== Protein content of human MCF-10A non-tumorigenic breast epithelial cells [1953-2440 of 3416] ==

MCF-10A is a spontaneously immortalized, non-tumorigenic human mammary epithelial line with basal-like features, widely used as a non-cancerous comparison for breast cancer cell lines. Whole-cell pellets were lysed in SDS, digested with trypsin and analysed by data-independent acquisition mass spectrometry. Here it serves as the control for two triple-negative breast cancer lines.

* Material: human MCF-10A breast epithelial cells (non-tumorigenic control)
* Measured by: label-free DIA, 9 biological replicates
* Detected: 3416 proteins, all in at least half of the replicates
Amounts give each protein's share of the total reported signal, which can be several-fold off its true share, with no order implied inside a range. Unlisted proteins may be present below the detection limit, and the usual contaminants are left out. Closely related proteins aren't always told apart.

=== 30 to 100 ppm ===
* ACAD8 Isobutyryl-CoA dehydrogenase, mitochondrial
* ACBD3 Golgi resident protein GCP60
* AGK Acylglycerol kinase, mitochondrial
* AGPAT5 1-acyl-sn-glycerol-3-phosphate acyltransferase epsilon
* ALCAM CD166 antigen
* ALDH6A1 Methylmalonate-semialdehyde/malonate-semialdehyde dehydrogenase [acylating], mitochondrial
* ALG2 Alpha-1,3/1,6-mannosyltransferase ALG2
* ANKFY1 Rabankyrin-5
* AP3S1 AP-3 complex subunit sigma-1
* ARL2 ADP-ribosylation factor-like protein 2
* ATP6V0A1 V-type proton ATPase 116 kDa subunit a 1
* BAG6 Large proline-rich protein BAG6
* BCL2L13 Bcl-2-like protein 13
* BRIX1 Ribosome biogenesis protein BRX1 homolog
* C11orf98 Uncharacterized protein C11orf98
* CERS2 Ceramide synthase 2
* CHMP1A Charged multivesicular body protein 1a
* CHMP1B Charged multivesicular body protein 1b
* CHMP2B Charged multivesicular body protein 2b
* CLASP1 CLIP-associating protein 1
* CNOT1 CCR4-NOT transcription complex subunit 1
* CPSF3 Cleavage and polyadenylation specificity factor subunit 3
* CST3 Cystatin-C
* CSTF3 Cleavage stimulation factor subunit 3
* CTCF Transcriptional repressor CTCF
* CTSL Procathepsin L
* CWC15 Spliceosome-associated protein CWC15 homolog
* DCPS m7GpppX diphosphatase
* DDI2 Protein DDI1 homolog 2
* DHX30 ATP-dependent RNA helicase DHX30
* DPYSL3 Dihydropyrimidinase-related protein 3
* DUSP23 Dual specificity protein phosphatase 23
* EIF2B1 Translation initiation factor eIF2B subunit alpha
* EIF4A2 Eukaryotic initiation factor 4A-II
* EPHA2 Ephrin type-A receptor 2
* ERAP1 Endoplasmic reticulum aminopeptidase 1
* EVPL Envoplakin
* EXOC4 Exocyst complex component 4
* EXOSC4 Exosome complex component RRP41
* FBXO22 F-box only protein 22
* FKBP10 Peptidyl-prolyl cis-trans isomerase FKBP10
* GALNT7 N-acetylgalactosaminyltransferase 7
* GATAD2A Transcriptional repressor p66-alpha
* GCLC Glutamate--cysteine ligase catalytic subunit
* GDI1 Rab GDP dissociation inhibitor alpha
* GGH Gamma-glutamyl hydrolase
* GMPR2 GMP reductase 2
* GNPNAT1 Glucosamine 6-phosphate N-acetyltransferase
* GOLGA3 Golgin subfamily A member 3
* GSS Glutathione synthetase
* HCCS Holocytochrome c-type synthase
* HEXA Beta-hexosaminidase subunit alpha
* HPCAL1 Hippocalcin-like protein 1
* IMP4 U3 small nucleolar ribonucleoprotein protein IMP4
* IST1 IST1 homolog
* ITGA2 Integrin alpha-2
* KCTD12 BTB/POZ domain-containing protein KCTD12
* KYAT3 Kynurenine--oxoglutarate transaminase 3
* LAMB1 Laminin subunit beta-1
* LAMTOR1 Ragulator complex protein LAMTOR1
* LAS1L Ribosomal biogenesis protein LAS1L
* LGALS3BP Galectin-3-binding protein
* LIMS1 LIM and senescent cell antigen-like-containing domain protein 1
* LSM7 U6 snRNA-associated Sm-like protein LSm7
* LUC7L3 Luc7-like protein 3
* MAIP1 m-AAA protease-interacting protein 1, mitochondrial
* MAPK14 Mitogen-activated protein kinase 14
* MARCHF5 E3 ubiquitin-protein ligase MARCHF5
* MAVS Mitochondrial antiviral-signaling protein
* MCFD2 Multiple coagulation factor deficiency protein 2
* MISP Mitotic interactor and substrate of PLK1
* MPZL1 Myelin protein zero-like protein 1
* MRPL49 Large ribosomal subunit protein mL49
* MRPS16 Small ribosomal subunit protein bS16m
* MRPS28 Small ribosomal subunit protein bS1m
* MRPS5 Small ribosomal subunit protein uS5m
* MRPS6 Small ribosomal subunit protein bS6m
* MRPS7 Small ribosomal subunit protein uS7m
* MRPS9 Small ribosomal subunit protein uS9m
* NAGK N-acetyl-D-glucosamine kinase
* NCAPH Condensin complex subunit 2
* NCK1 SH2/SH3 adapter protein NCK1
* NLN Neurolysin, mitochondrial
* NME3 Nucleoside diphosphate kinase 3
* NUDCD3 NudC domain-containing protein 3
* NUFIP2 FMR1-interacting protein NUFIP2
* NUP214 Nuclear pore complex protein Nup214
* NUP50 Nuclear pore complex protein Nup50
* OSGEP tRNA N6-adenosine threonylcarbamoyltransferase
* P3H2 Prolyl 3-hydroxylase 2
* PAPSS1 Bifunctional 3'-phosphoadenosine 5'-phosphosulfate synthase 1
* PARVA Alpha-parvin
* PEF1 Peflin
* PEX11B Peroxisomal membrane protein 11B
* PFAS Phosphoribosylformylglycinamidine synthase
* PHPT1 14 kDa phosphohistidine phosphatase
* PITPNA Phosphatidylinositol transfer protein alpha isoform
* POLR1A DNA-directed RNA polymerase I subunit RPA1
* POLR2A DNA-directed RNA polymerase II subunit RPB1
* POLR2C DNA-directed RNA polymerase II subunit RPB3
* PPAT Amidophosphoribosyltransferase
* PPIC Peptidyl-prolyl cis-trans isomerase C
* PPP1R12A Protein phosphatase 1 regulatory subunit 12A
* PRPF4 U4/U6 small nuclear ribonucleoprotein Prp4
* PSMF1 Proteasome inhibitor PI31 subunit
* PTGR1 Prostaglandin reductase 1
* PTPN11 Tyrosine-protein phosphatase non-receptor type 11
* PTRH2 Peptidyl-tRNA hydrolase 2, mitochondrial
* QKI KH domain-containing RNA-binding protein QKI
* RAB32 Ras-related protein Rab-32
* RAB35 Ras-related protein Rab-35
* RAB8A Ras-related protein Rab-8A
* RAD21 Double-strand-break repair protein rad21 homolog
* RAP1B Ras-related protein Rap-1b
* RAVER1 Ribonucleoprotein PTB-binding 1
* RCOR1 REST corepressor 1
* RDH13 Retinol dehydrogenase 13
* RER1 Protein RER1
* RETSAT All-trans-retinol 13,14-reductase
* RHOT2 Mitochondrial Rho GTPase 2
* RUFY1 RUN and FYVE domain-containing protein 1
* SCCPDH Saccharopine dehydrogenase-like oxidoreductase
* SCFD1 Sec1 family domain-containing protein 1
* SCYL1 N-terminal kinase-like protein
* SEL1L Protein sel-1 homolog 1
* SERPINB1 Leukocyte elastase inhibitor
* SH3GLB1 Endophilin-B1
* SH3KBP1 SH3 domain-containing kinase-binding protein 1
* SLC29A1 Equilibrative nucleoside transporter 1
* SMC2 Structural maintenance of chromosomes protein 2
* SNRNP40 U5 small nuclear ribonucleoprotein 40 kDa protein
* SNW1 SNW domain-containing protein 1
* SON Protein SON
* SRP19 Signal recognition particle 19 kDa protein
* TACSTD2 Tumor-associated calcium signal transducer 2
* TAGLN Transgelin
* TBC1D5 TBC1 domain family member 5
* TBC1D9B TBC1 domain family member 9B
* TBRG4 FAST kinase domain-containing protein 4
* TGOLN2 Trans-Golgi network integral membrane protein 2
* TIMMDC1 Complex I assembly factor TIMMDC1, mitochondrial
* TMEM106B Transmembrane protein 106B
* TMEM245 Transmembrane protein 245
* TRIP6 Thyroid receptor-interacting protein 6
* TSG101 Tumor susceptibility gene 101 protein
* TUBB2A Tubulin beta-2A chain
* TUBG1 Tubulin gamma-1 chain
* TXLNA Alpha-taxilin
* UBE2Z Ubiquitin-conjugating enzyme E2 Z
* UFD1 Ubiquitin recognition factor in ER-associated degradation protein 1
* UGDH UDP-glucose 6-dehydrogenase
* UTP18 U3 small nucleolar RNA-associated protein 18 homolog
* WBP11 WW domain-binding protein 11
* WFS1 Wolframin
* XRN2 5'-3' exoribonuclease 2
* YKT6 Synaptobrevin homolog YKT6
* ZC3H11A Zinc finger CCCH domain-containing protein 11A
* ZC3H18 Zinc finger CCCH domain-containing protein 18
* ZC3HAV1 Zinc finger CCCH-type antiviral protein 1
* ZFR Zinc finger RNA-binding protein

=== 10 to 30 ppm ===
* AASS Alpha-aminoadipic semialdehyde synthase, mitochondrial
* ABHD10 Palmitoyl-protein thioesterase ABHD10, mitochondrial
* ABLIM1 Actin-binding LIM protein 1
* ADAM10 Disintegrin and metalloproteinase domain-containing protein 10
* ADD1 Alpha-adducin
* ADD3 Gamma-adducin
* ADI1 Acireductone dioxygenase
* ADNP Activity-dependent neuroprotector homeobox protein
* AGFG1 Arf-GAP domain and FG repeat-containing protein 1
* AGTRAP Type-1 angiotensin II receptor-associated protein
* AIP AH receptor-interacting protein
* AKR1B15 Aldo-keto reductase family 1 member B15
* AKT1S1 Proline-rich AKT1 substrate 1
* ALDH3A1 Aldehyde dehydrogenase, dimeric NADP-preferring
* ANO10 Anoctamin-10
* AP3D1 AP-3 complex subunit delta-1
* APP Amyloid-beta precursor protein
* ARFGAP1 ADP-ribosylation factor GTPase-activating protein 1
* ARFGAP3 ADP-ribosylation factor GTPase-activating protein 3
* ARHGAP18 Rho GTPase-activating protein 18
* ARHGEF10 Rho guanine nucleotide exchange factor 10
* ARL1 ADP-ribosylation factor-like protein 1
* ARL3 ADP-ribosylation factor-like protein 3
* ATG3 Ubiquitin-like-conjugating enzyme ATG3
* ATG7 Ubiquitin-like modifier-activating enzyme ATG7
* ATOX1 Copper transport protein ATOX1
* ATP13A1 Endoplasmic reticulum transmembrane helix translocase
* BACC1 BPTF-associated chromatin complex component 1
* BAG2 BAG family molecular chaperone regulator 2
* BAG3 BAG family molecular chaperone regulator 3
* BAIAP2 BAR/IMD domain-containing adapter protein 2
* BCS1L Mitochondrial chaperone BCS1
* BIN1 Myc box-dependent-interacting protein 1
* BLMH Bleomycin hydrolase
* BMS1 Ribosome biogenesis protein BMS1 homolog
* BYSL Bystin
* C3 Complement C3
* CAPZA2 F-actin-capping protein subunit alpha-2
* CBFB Core-binding factor subunit beta
* CCDC50 Coiled-coil domain-containing protein 50
* CD2AP CD2-associated protein
* CDC42BPA Serine/threonine-protein kinase MRCK alpha
* CDK2 Cyclin-dependent kinase 2
* CDK5RAP3 CDK5 regulatory subunit-associated protein 3
* CDKN2AIP CDKN2A-interacting protein
* CEP250 Centrosome-associated protein CEP250
* CHAMP1 Chromosome alignment-maintaining phosphoprotein 1
* CHLSN Protein cholesin
* CHMP4A Charged multivesicular body protein 4a
* CHMP5 Charged multivesicular body protein 5
* CIAO1 Probable cytosolic iron-sulfur protein assembly protein CIAO1
* CIRBP Cold-inducible RNA-binding protein
* CLPB Mitochondrial disaggregase
* CMAS N-acylneuraminate cytidylyltransferase
* COA4 Cytochrome c oxidase assembly factor 4 homolog, mitochondrial
* COPS6 COP9 signalosome complex subunit 6
* COPS7B COP9 signalosome complex subunit 7b
* COX20 Cytochrome c oxidase assembly protein COX20, mitochondrial
* CPD Carboxypeptidase D
* CPVL Probable serine carboxypeptidase CPVL
* CRK Adapter molecule crk
* CSTF1 Cleavage stimulation factor subunit 1
* CTBP2 C-terminal-binding protein 2
* CTNNBL1 Beta-catenin-like protein 1
* CUL1 Cullin-1
* CUL3 Cullin-3
* CZIB CXXC motif containing zinc binding protein
* DAP3 Small ribosomal subunit protein mS29
* DCTN3 Dynactin subunit 3
* DCUN1D1 DCN1-like protein 1
* DDRGK1 DDRGK domain-containing protein 1
* DDX24 ATP-dependent RNA helicase DDX24
* DLG1 Disks large homolog 1
* DNAAF5 Dynein axonemal assembly factor 5
* DNAJB4 DnaJ homolog subfamily B member 4
* DNAJC13 DnaJ homolog subfamily C member 13
* DNASE2 Deoxyribonuclease-2-alpha
* DNMT1 DNA (cytosine-5)-methyltransferase 1
* DNTTIP2 Deoxynucleotidyltransferase terminal-interacting protein 2
* DPP9 Dipeptidyl peptidase 9
* DRG2 Developmentally-regulated GTP-binding protein 2
* DTD1 D-aminoacyl-tRNA deacylase 1
* EARS2 Nondiscriminating glutamyl-tRNA synthetase EARS2, mitochondrial
* EDC4 Enhancer of mRNA-decapping protein 4
* EEA1 Early endosome antigen 1
* EIF4G3 Eukaryotic translation initiation factor 4 gamma 3
* ELOVL1 Very long chain fatty acid elongase 1
* ELP3 Elongator complex protein 3
* EMC6 ER membrane protein complex subunit 6
* EMG1 Ribosomal RNA small subunit methyltransferase NEP1
* ENOPH1 Enolase-phosphatase E1
* EPS15L1 Epidermal growth factor receptor substrate 15-like 1
* ERC1 ELKS/Rab6-interacting/CAST family member 1
* EXOSC6 Exosome complex component MTR3
* EXOSC8 Exosome complex component RRP43
* FAH Fumarylacetoacetase
* FAM50A Protein FAM50A
* FAM98A Protein FAM98A
* FBLIM1 Filamin-binding LIM protein 1
* FHL2 Four and a half LIM domains protein 2
* FKBP8 Peptidyl-prolyl cis-trans isomerase FKBP8
* FLOT1 Flotillin-1
* FLOT2 Flotillin-2
* FLYWCH2 FLYWCH family member 2
* FMR1 Fragile X messenger ribonucleoprotein 1
* FN3KRP Ketosamine-3-kinase
* FNTA Protein farnesyltransferase/geranylgeranyltransferase type-1 subunit alpha
* FTO Alpha-ketoglutarate-dependent dioxygenase FTO
* GIPC1 PDZ domain-containing protein GIPC1
* GIT1 ARF GTPase-activating protein GIT1
* GMDS GDP-mannose 4,6 dehydratase
* GNL1 Guanine nucleotide-binding protein-like 1
* GOLGA7 Golgin subfamily A member 7
* GOLGB1 Golgin subfamily B member 1
* GOLIM4 Golgi integral membrane protein 4
* GPX8 Probable glutathione peroxidase 8
* GTF2F1 General transcription factor IIF subunit 1
* HAGH Hydroxyacylglutathione hydrolase, mitochondrial
* HAT1 Histone acetyltransferase type B catalytic subunit
* HBS1L HBS1-like protein
* HDAC2 Histone deacetylase 2
* HGH1 Protein HGH1 homolog
* HGS Hepatocyte growth factor-regulated tyrosine kinase substrate
* HNRNPLL Heterogeneous nuclear ribonucleoprotein L-like
* HSPBP1 Hsp70-binding protein 1
* HTRA1 Serine protease HTRA1
* IDH2 Isocitrate dehydrogenase [NADP], mitochondrial
* IK Protein Red
* IL1RN Interleukin-1 receptor antagonist protein
* ILVBL 2-hydroxyacyl-CoA lyase 2
* IMP3 U3 small nucleolar ribonucleoprotein protein IMP3
* IRGQ Immunity-related GTPase family Q protein
* LACTB Serine beta-lactamase-like protein LACTB, mitochondrial
* LAMTOR2 Ragulator complex protein LAMTOR2
* LANCL1 Glutathione S-transferase LANCL1
* LARS2 Leucine--tRNA ligase, mitochondrial
* LIMD1 LIM domain-containing protein 1
* LIN7C Protein lin-7 homolog C
* LNPEP Leucyl-cystinyl aminopeptidase
* LNPK Endoplasmic reticulum junction formation protein lunapark
* LSR Lipolysis-stimulated lipoprotein receptor
* LZIC Protein LZIC
* MAD2L1 Mitotic spindle assembly checkpoint protein MAD2A
* MCCC1 Methylcrotonoyl-CoA carboxylase subunit alpha, mitochondrial
* MECP2 Methyl-CpG-binding protein 2
* MEMO1 Protein MEMO1
* METTL1 tRNA (guanine-N(7)-)-methyltransferase
* MMUT Methylmalonyl-CoA mutase, mitochondrial
* MOB4 MOB-like protein phocein
* MOV10 Helicase MOV-10
* MRPL13 Large ribosomal subunit protein uL13m
* MRPL40 Large ribosomal subunit protein mL40
* MRPS14 Small ribosomal subunit protein uS14m
* MRPS25 Small ribosomal subunit protein mS25
* MRPS31 Small ribosomal subunit protein mS31
* MRPS35 Small ribosomal subunit protein mS35
* MSH2 DNA mismatch repair protein Msh2
* MTCH1 Mitochondrial carrier homolog 1
* MTOR Serine/threonine-protein kinase mTOR
* MVB12A Multivesicular body subunit 12A
* MYO1D Unconventional myosin-Id
* NAA25 N-alpha-acetyltransferase 25, NatB auxiliary subunit
* NADK2 NAD kinase 2, mitochondrial
* NAPG Gamma-soluble NSF attachment protein
* NCKAP1 Nck-associated protein 1
* NCOA5 Nuclear receptor coactivator 5
* NDC1 Nucleoporin NDC1
* NDUFA13 NADH dehydrogenase [ubiquinone] 1 alpha subcomplex subunit 13
* NEDD4 E3 ubiquitin-protein ligase NEDD4
* NELFE Negative elongation factor E
* NGDN Neuroguidin
* NIT1 Deaminated glutathione amidase
* NOC3L Nucleolar complex protein 3 homolog
* NOL7 U3 small nucleolar RNA-associated protein NOL7
* NT5DC1 5'-nucleotidase domain-containing protein 1
* NUDT19 Acyl-coenzyme A diphosphatase NUDT19
* NUMB Protein numb homolog
* NUP133 Nuclear pore complex protein Nup133
* NUP153 Nuclear pore complex protein Nup153
* NUP188 Nucleoporin NUP188
* NUP35 Nucleoporin NUP35
* NUP54 Nucleoporin p54
* NUP88 Nuclear pore complex protein Nup88
* OGA Protein O-GlcNAcase
* OGFR Opioid growth factor receptor
* OGT UDP-N-acetylglucosamine--peptide N-acetylglucosaminyltransferase 110 kDa subunit
* PALM2AKAP2 PALM2-AKAP2 fusion protein
* PAWR PRKC apoptosis WT1 regulator protein
* PAXX Protein PAXX
* PCCA Propionyl-CoA carboxylase alpha chain, mitochondrial
* PCYT1A Choline-phosphate cytidylyltransferase A
* PCYT2 Ethanolamine-phosphate cytidylyltransferase
* PDE12 2',5'-phosphodiesterase 12
* PDLIM2 PDZ and LIM domain protein 2
* PDS5A Sister chromatid cohesion protein PDS5 homolog A
* PDXDC1 Pyridoxal-dependent decarboxylase domain-containing protein 1
* PHAX Phosphorylated adapter RNA export protein
* PHLDB2 Pleckstrin homology-like domain family B member 2
* PIGT GPI-anchor transamidase component PIGT
* PIN4 Peptidyl-prolyl cis-trans isomerase NIMA-interacting 4
* PLD3 5'-3' exonuclease PLD3
* PLRG1 Pleiotropic regulator 1
* PLXNB2 Plexin-B2
* PNPO Pyridoxine-5'-phosphate oxidase
* POFUT1 GDP-fucose protein O-fucosyltransferase 1
* POLR2B DNA-directed RNA polymerase II subunit RPB2
* PPM1A Protein phosphatase 1A
* PPOX Protoporphyrinogen oxidase
* PPP1R18 Phostensin
* PPP1R2 Protein phosphatase inhibitor 2
* PPP2R5D Serine/threonine-protein phosphatase 2A 56 kDa regulatory subunit delta isoform
* PPP3R1 Calcineurin subunit B type 1
* PPP4R1 Serine/threonine-protein phosphatase 4 regulatory subunit 1
* PPP6C Serine/threonine-protein phosphatase 6 catalytic subunit
* PRAF2 PRA1 family protein 2
* PRKRA Interferon-inducible double-stranded RNA-dependent protein kinase activator A
* PRP4K Serine/threonine-protein kinase PRP4 homolog
* PRPS2 Ribose-phosphate pyrophosphokinase 2
* PRRC2C Protein PRRC2C
* PSMB8 Proteasome subunit beta type-8
* PSMG1 Proteasome assembly chaperone 1
* PSMG2 Proteasome assembly chaperone 2
* PTK2 Focal adhesion kinase 1
* PTPN23 Tyrosine-protein phosphatase non-receptor type 23
* PUM1 Pumilio homolog 1
* PUM3 Pumilio homolog 3
* PURB Transcriptional regulator protein Pur-beta
* PWP1 Periodic tryptophan protein 1 homolog
* PWP2 Periodic tryptophan protein 2 homolog
* PYCR1 Pyrroline-5-carboxylate reductase 1, mitochondrial
* PYCR3 Pyrroline-5-carboxylate reductase 3
* QPCTL Glutaminyl-peptide cyclotransferase-like protein
* QTRT1 Queuine tRNA-ribosyltransferase catalytic subunit 1
* RAB11FIP1 Rab11 family-interacting protein 1
* RAB3GAP2 Rab3 GTPase-activating protein non-catalytic subunit
* RABL6 Rab-like protein 6
* RANBP6 Ran-binding protein 6
* RBBP9 Serine hydrolase RBBP9
* RBM15 RNA-binding protein 15
* RBM26 RNA-binding protein 26
* RBMS1 RNA-binding motif, single-stranded-interacting protein 1
* RBMS2 RNA-binding motif, single-stranded-interacting protein 2
* RDH11 Retinol dehydrogenase 11
* RETREG3 Reticulophagy regulator 3
* RFC4 Replication factor C subunit 4
* RHEB GTP-binding protein Rheb
* RPRD1B Regulation of nuclear pre-mRNA domain-containing protein 1B
* RPRD2 Regulation of nuclear pre-mRNA domain-containing protein 2
* RPS6KA3 Ribosomal protein S6 kinase alpha-3
* RSU1 Ras suppressor protein 1
* SAMM50 Sorting and assembly machinery component 50 homolog
* SCD Stearoyl-CoA desaturase
* SCPEP1 Retinoid-inducible serine carboxypeptidase
* SCRN1 Secernin-1
* SDCBP2 Syntenin-2
* SEC16A Protein transport protein Sec16A
* SEC24A Protein transport protein Sec24A
* SEC24D Protein transport protein Sec24D
* SEPHS1 Selenide, water dikinase 1
* SERF2 Small EDRK-rich factor 2
* SERPINE2 Glia-derived nexin
* SETD7 Histone-lysine N-methyltransferase SETD7
* SGPL1 Sphingosine-1-phosphate lyase 1
* SHC1 SHC-transforming protein 1
* SLC26A2 Sulfate transporter
* SLC38A2 Sodium-coupled neutral amino acid symporter 2
* SMARCA4 SWI/SNF-related matrix-associated actin-dependent regulator of chromatin subfamily A member 4
* SMARCB1 SWI/SNF-related matrix-associated actin-dependent regulator of chromatin subfamily B member 1
* SMARCC2 SWI/SNF complex subunit SMARCC2
* SMC4 Structural maintenance of chromosomes protein 4
* SNAP23 Synaptosomal-associated protein 23
* SPART Spartin
* SPCS2 Signal peptidase complex subunit 2
* SRA1 Steroid receptor RNA activator 1
* SREK1 Splicing regulatory glutamine/lysine-rich protein 1
* SRPK1 SRSF protein kinase 1
* SRPRA Signal recognition particle receptor subunit alpha
* SSU72 RNA polymerase II subunit A C-terminal domain phosphatase SSU72
* STAT3 Signal transducer and activator of transcription 3
* STAU1 Double-stranded RNA-binding protein Staufen homolog 1
* STIM1 Stromal interaction molecule 1
* SUPT5H Transcription elongation factor SPT5
* SYNGR2 Synaptogyrin-2
* TAP1 Antigen peptide transporter 1
* TATDN1 Deoxyribonuclease TATDN1
* TBCD Tubulin-specific chaperone D
* TBL1XR1 F-box-like/WD repeat-containing protein TBL1XR1
* TEX264 Testis-expressed protein 264
* TFRC Transferrin receptor protein 1
* THBS1 Thrombospondin-1
* TIA1 Cytotoxic granule associated RNA binding protein TIA1
* TIMM8A Mitochondrial import inner membrane translocase subunit Tim8 A
* TMED1 Transmembrane emp24 domain-containing protein 1
* TMEM214 Transmembrane protein 214
* TMEM30A Cell cycle control protein 50A
* TMX4 Thioredoxin-related transmembrane protein 4
* TNPO2 Transportin-2
* TNPO3 Transportin-3
* TOMM34 Mitochondrial import receptor subunit TOM34
* TRA2A Transformer-2 protein homolog alpha
* TRIR Telomerase RNA component interacting RNase
* TRMT6 tRNA (adenine(58)-N(1))-methyltransferase non-catalytic subunit TRM6
* TRNT1 CCA tRNA nucleotidyltransferase 1, mitochondrial
* TSR1 Pre-rRNA-processing protein TSR1 homolog
* TXNRD1 Thioredoxin reductase 1, cytoplasmic
* UBA5 Ubiquitin-like modifier-activating enzyme 5
* UBE2R2 Ubiquitin-conjugating enzyme E2 R2
* UBXN4 UBX domain-containing protein 4
* UFL1 E3 UFM1-protein ligase 1
* UHRF1 E3 ubiquitin-protein ligase UHRF1
* UQCC1 Ubiquinol-cytochrome c reductase complex assembly factor 1
* UROD Uroporphyrinogen decarboxylase
* UTRN Utrophin
* VAC14 Protein VAC14 homolog
* VAMP7 Vesicle-associated membrane protein 7
* VAMP8 Vesicle-associated membrane protein 8
* VWA8 von Willebrand factor A domain-containing protein 8
* WASF2 Actin-binding protein WASF2
* WDR26 WD repeat-containing protein 26
* WDR55 WD repeat-containing protein 55
* WDR70 WD repeat-containing protein 70
* WDR74 WD repeat-containing protein 74
* WNK1 Serine/threonine-protein kinase WNK1
* XPO5 Exportin-5
* YIPF3 Protein YIPF3
* YTHDF3 YTH domain-containing family protein 3
* ZFP36L1 mRNA decay activator protein ZFP36L1
* ZNF598 E3 ubiquitin-protein ligase ZNF598